Sus scrofa LOC100736951 (15 kDa protein B-like)

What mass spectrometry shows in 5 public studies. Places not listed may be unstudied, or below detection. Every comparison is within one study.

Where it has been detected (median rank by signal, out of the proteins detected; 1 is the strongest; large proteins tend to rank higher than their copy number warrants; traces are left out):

  airway leukocytes — #310 of 2400 (1 study)
  lung — #480 of 2800 (2 studies, 480 to 490)
  lung — #1600 of 4200 (2 studies, 1300 to 1900)
  lung upper lobe — #1300 of 2900 (1 study)
  lung lower lobe — #1700 of 3200 (1 study)

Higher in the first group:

  endpoint after lavage and harmful ventilation vs before injury, in lung biopsies of anaesthetised Yorkshire pigs: 5.2-fold (n=2)